== rnr (Ribonuclease R) in Clostridioides difficile ==

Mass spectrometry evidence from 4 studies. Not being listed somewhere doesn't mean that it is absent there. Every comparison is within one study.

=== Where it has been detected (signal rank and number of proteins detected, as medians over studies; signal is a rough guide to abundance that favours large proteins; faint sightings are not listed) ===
- spores; rank 140 of 1100 (1 study)
- cultured cells (Clostridioides difficile with Agathobacter rectalis); rank 390 of 1700 (1 study)
- cultured cells; rank 780 of 1700 (2 studies, 630 to 920)

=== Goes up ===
- co-culture with Agathobacter rectalis vs mono-culture [Clostridioides difficile 630 grown anaerobically in mGAM medium]: 1.8x (n=4)
- spores vs vegetative cells [spores of Clostridioides difficile 630 vs vegetative cells of Clostridioides difficile 630 grown in culture]: 24x (n=3)